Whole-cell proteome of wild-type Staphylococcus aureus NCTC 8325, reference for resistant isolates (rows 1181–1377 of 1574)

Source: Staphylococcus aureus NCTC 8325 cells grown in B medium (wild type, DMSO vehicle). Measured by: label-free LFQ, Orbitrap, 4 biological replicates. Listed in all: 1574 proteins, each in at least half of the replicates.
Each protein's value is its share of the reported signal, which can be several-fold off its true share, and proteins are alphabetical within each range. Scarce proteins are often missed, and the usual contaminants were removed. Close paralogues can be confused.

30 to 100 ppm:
dapH (2,3,4,5-tetrahydropyridine-2,6-dicarboxylate N-acetyltransferase); SAOUHSC_00794 (Glycolytic operon regulator).

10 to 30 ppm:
arsC (Arsenate reductase); atpC (ATP synthase epsilon chain); cobB (NAD-dependent protein deacetylase); copZ (Copper chaperone CopZ); dapB (4-hydroxy-tetrahydrodipicolinate reductase); essE (Type VII secretion system protein EsaE); ftsL (Cell division protein FtsL); gtf2 (Glycosyltransferase stabilizing protein Gtf2); hisA (1-(5-phosphoribosyl)-5-[(5-phosphoribosylamino)methylideneamino] imidazole-4-carboxamide isomerase); hisC (Histidinol-phosphate aminotransferase); hisD (Histidinol dehydrogenase); hisH (Imidazole glycerol phosphate synthase subunit HisH).
hisZ (ATP phosphoribosyltransferase regulatory subunit); hutH (Histidine ammonia-lyase); isdE (High-affinity heme uptake system protein IsdE); lacD (Tagatose 1,6-diphosphate aldolase); lipA (Lipase 1); lipL (Octanoyl-[GcvH]:protein N-octanoyltransferase); lytR (Transcriptional regulatory protein LytR); menE (2-succinylbenzoate--CoA ligase); metN2 (Methionine import ATP-binding protein MetN 2); miaA (tRNA dimethylallyltransferase); mnhA1 (Na(+)/H(+) antiporter subunit A1); mnhE1 (Na(+)/H(+) antiporter subunit E1).
nadD (Probable nicotinate-nucleotide adenylyltransferase); nreB (Oxygen sensor histidine kinase NreB); purN (Phosphoribosylglycinamide formyltransferase); recF (DNA replication and repair protein RecF); recG (ATP-dependent DNA helicase RecG); recR (Recombination protein RecR); rnhB (Ribonuclease HII); rnmV (Ribonuclease M5); rsgA (Putative ribosome biogenesis GTPase RsgA); ruvB (Holliday junction branch migration complex subunit RuvB); SAOUHSC_00023 (Regulatory protein YycH-like domain-containing protein); SAOUHSC_00024 (Metallo-beta-lactamase domain-containing protein).
SAOUHSC_00034 (Persulfide-sensing transcriptional repressor CstR); SAOUHSC_00035 (Rhodanese domain-containing protein); SAOUHSC_00036 (Rhodanese domain-containing protein); SAOUHSC_00061 (Oleate hydratase); SAOUHSC_00107 (Bifunctional metallophosphatase/5'-nucleotidase); SAOUHSC_00115 (non-specific protein-tyrosine kinase); SAOUHSC_00119 (Capsular polysaccharide synthesis enzyme Cap8F); SAOUHSC_00120 (UDP-N-acetylglucosamine 2-epimerase); SAOUHSC_00122 (Capsular polysaccharide biosynthesis protein Cap5I, putative); SAOUHSC_00186 (Lipoprotein, putative); SAOUHSC_00190 (GP-PDE domain-containing protein); SAOUHSC_00209 (PTS system, glucose-specific IIBC component, putative).
SAOUHSC_00235 (PTS system glucose-specific EIIA component); SAOUHSC_00237 (Methyltransferase domain-containing protein); SAOUHSC_00249 (ABC transporter domain-containing protein); SAOUHSC_00278 (TIGR01741 family protein); SAOUHSC_00287 (Putative hemin import ATP-binding protein HrtA); SAOUHSC_00301 (BD-FAE-like domain-containing protein); SAOUHSC_00308 (Lipoate--protein ligase); SAOUHSC_00314 (HTH marR-type domain-containing protein); SAOUHSC_00317 (Glycerol-3-phosphate transporter); SAOUHSC_00320 (FMN-dependent NADPH-azoreductase); SAOUHSC_00330 (DUF1398 domain-containing protein); SAOUHSC_00342 (Chromosome partioning protein, ParB family, putative).
SAOUHSC_00359 (phosphoglycerate mutase (2,3-diphosphoglycerate-dependent)); SAOUHSC_00370 (Uncharacterized protein); SAOUHSC_00407 (Cytosolic protein); SAOUHSC_00408 (Uncharacterized protein); SAOUHSC_00414 (Na+-translocating membrane potential-generating system MpsC domain-containing protein); SAOUHSC_00441 (N-acetyltransferase domain-containing protein); SAOUHSC_00454 (DNA polymerase III subunit delta'); SAOUHSC_00456 (Initiation-control protein YabA); SAOUHSC_00551 (DUF1806 family protein); SAOUHSC_00554 (SIS domain protein); SAOUHSC_00565 (YwdI family protein); SAOUHSC_00633 (Cation/H+ exchanger transmembrane domain-containing protein).
SAOUHSC_00661 (Alpha/beta hydrolase fold-3 domain-containing protein); SAOUHSC_00678 (DUF402 domain-containing protein); SAOUHSC_00690 (Uncharacterized protein); SAOUHSC_00692 (ABC transporter ATP-binding protein/permease); SAOUHSC_00695 (CobW C-terminal domain-containing protein); SAOUHSC_00705 (Cys-tRNA(Pro)/Cys-tRNA(Cys) deacylase); SAOUHSC_00723 (Chorismate-utilising enzyme C-terminal domain-containing protein); SAOUHSC_00730 (DNA helicase RecQ); SAOUHSC_00754 (EMYY motif lipoprotein); SAOUHSC_00755 (Bacillithiol system redox-active protein YtxJ); SAOUHSC_00760 (Uncharacterized membrane protein SAOUHSC_00760); SAOUHSC_00784 (Tetratricopeptide repeat protein).
SAOUHSC_00827 (Histidine phosphatase family protein); SAOUHSC_00855 (Probable nitronate monooxygenase); SAOUHSC_00858 (DUF72 domain-containing protein); SAOUHSC_00946 (RCK C-terminal domain-containing protein); SAOUHSC_01047 (Spermidine/putrescine ABC transporter, permease protein, putative); SAOUHSC_01062 (UPF0358 protein SAOUHSC_01062); SAOUHSC_01069 (SCP-like extracellular protein); SAOUHSC_01114 (Fibrinogen-binding protein); SAOUHSC_01134 (DNA-binding protein); SAOUHSC_01137 (Noncanonical pyrimidine nucleotidase, YjjG family); SAOUHSC_01160 (VOC domain-containing protein); SAOUHSC_01245 (Ribosomal protein eL8/eL30/eS12/Gadd45 domain-containing protein).
SAOUHSC_01260 (CDP-diacylglycerol--glycerol-3-phosphate 3-phosphatidyltransferase); SAOUHSC_01314 (Response regulator transcription factor); SAOUHSC_01332 (CAP domain-containing protein); SAOUHSC_01358 (AI-2E family transporter); SAOUHSC_01376 (SWIM-type domain-containing protein); SAOUHSC_01399 (Uncharacterized hydrolase SAOUHSC_01399); SAOUHSC_01412 (VWFA domain-containing protein); SAOUHSC_01414 (Uncharacterized protein); SAOUHSC_01443 (RNase H type-1 domain-containing protein); SAOUHSC_01456 (PepSY domain-containing protein); SAOUHSC_01470 (Uncharacterized protein); SAOUHSC_01474 (CCA tRNA nucleotidyltransferase).
SAOUHSC_01577 (Conserved hypothetical phage protein); SAOUHSC_01593 (NUDIX domain protein); SAOUHSC_01600 (HTH araC/xylS-type domain-containing protein); SAOUHSC_01649 (Rhomboid family protein); SAOUHSC_01665 (CBS domain protein); SAOUHSC_01686 (Heme chaperone HemW); SAOUHSC_01706 (Fido domain-containing protein); SAOUHSC_01728 (Luciferase-like domain-containing protein); SAOUHSC_01773 (Uroporphyrinogen-III synthase); SAOUHSC_01781 (Uncharacterized protein); SAOUHSC_01796 (Formamidopyrimidine-DNA glycosylase); SAOUHSC_01799 (Histidine kinase).
SAOUHSC_01802 (citrate synthase (unknown stereospecificity)); SAOUHSC_01830 (GP-PDE domain-containing protein); SAOUHSC_01864 (Metallo-beta-lactamase domain-containing protein); SAOUHSC_01870 (Pseudouridine synthase); SAOUHSC_01871 (Polysaccharide biosynthesis protein, putative); SAOUHSC_01890 (FAD-dependent urate hydroxylase HpyO/Asp monooxygenase CreE-like FAD/NAD(P)-binding domain-containing protein); SAOUHSC_01899 (Staphylococcal protein); SAOUHSC_01918 (Excalibur calcium-binding domain-containing protein); SAOUHSC_01919 (DUF4352 domain-containing protein); SAOUHSC_01922 (Uncharacterized protein); SAOUHSC_01931 (SMEK domain-containing protein); SAOUHSC_01948 (ABC transporter domain protein).
SAOUHSC_01978 (UPF0754 membrane protein SAOUHSC_01978); SAOUHSC_02001 (Aromatic acid exporter family protein); SAOUHSC_02003 (Putative multidrug export ATP-binding/permease protein SAOUHSC_02003); SAOUHSC_02016 (Conserved hypothetical phage protein); SAOUHSC_02071 (Single-strand DNA-binding protein, putative); SAOUHSC_02080 (Bacteriophage L54a, antirepressor, putative); SAOUHSC_02089 (Integrase, phage family, putative); SAOUHSC_02090 (Conserved hypothetical phage protein); SAOUHSC_02099 (Sensor protein VraS); SAOUHSC_02135 (Prephenate dehydratase); SAOUHSC_02147 (DUF4097 domain-containing protein); SAOUHSC_02232 (Phi PVL orf 33-like protein).
SAOUHSC_02244 (Probable succinyl-diaminopimelate desuccinylase); SAOUHSC_02248 (N-acetyltransferase domain-containing protein); SAOUHSC_02269 (Sucrose operon repressor, putative); SAOUHSC_02308 (YdbS-like PH domain-containing protein); SAOUHSC_02309 (YdbS-like PH domain-containing protein); SAOUHSC_02319 (Rod shape-determining protein RodA); SAOUHSC_02322 (Copper-sensing transcriptional repressor CsoR); SAOUHSC_02373 (L-aspartate--L-methionine ligase); SAOUHSC_02374 (Peptidase M20 domain-containing protein 2); SAOUHSC_02397 (ABC transporter, ATP-binding protein, putative); SAOUHSC_02404 (DUF1542 domain-containing protein); SAOUHSC_02474 (Uncharacterized protein).
SAOUHSC_02540 (Molybdopterin synthase catalytic subunit); SAOUHSC_02545 (THIF-type NAD/FAD binding fold domain-containing protein); SAOUHSC_02546 (Molybdenum transport ATP-binding protein ModC, putative); SAOUHSC_02555 (Acyl-CoA dehydrogenase C-terminal domain-containing protein); SAOUHSC_02556 (Acyl-CoA dehydrogenase); SAOUHSC_02584 (Inositol monophosphatase family protein); SAOUHSC_02628 (Uncharacterized protein); SAOUHSC_02629 (Quinolone resistance protein NorB); SAOUHSC_02654 (Ferredoxin--NADP reductase); SAOUHSC_02677 (GAF domain-containing protein); SAOUHSC_02751 (Carboxylic ester hydrolase); SAOUHSC_02806 (Gluconate permease, putative).
SAOUHSC_02809 (Gluconate operon transcriptional repressor, putative); SAOUHSC_02826 (HTH marR-type domain-containing protein); SAOUHSC_02855 (LysM domain protein); SAOUHSC_02876 (Aminotransferase); SAOUHSC_02896 (DUF2316 family protein); SAOUHSC_02898 (SDR family NAD(P)-dependent oxidoreductase); SAOUHSC_02920 (2-dehydropantoate 2-reductase); SAOUHSC_02945 (precorrin-2 dehydrogenase); SAOUHSC_02949 (Glutathione peroxidase); SAOUHSC_02954 (Putative hemin import ATP-binding protein HrtA); SAOUHSC_02955 (Histidine kinase); SAOUHSC_02991 (Flavin reductase like domain-containing protein).
SAOUHSC_03008 (Imidazole glycerol phosphate synthase subunit hisF); SAOUHSC_03026 (DUF1129 family protein); sasF (Surface protein F); sbcD (Nuclease SbcCD subunit D); scpA (Segregation and condensation protein A); sdcS (Sodium-dependent dicarboxylate transporter SdcS); sraP (Serine-rich adhesin for platelets); tarB (Teichoic acid glycerol-phosphate primase); tarJ' (Ribulose-5-phosphate reductase 2); thiE (Thiamine-phosphate synthase); trmR (tRNA 5-hydroxyuridine methyltransferase); truA (tRNA pseudouridine synthase A).
ureE (Urease accessory protein UreE); ureG (Urease accessory protein UreG); xerD (Tyrosine recombinase XerD).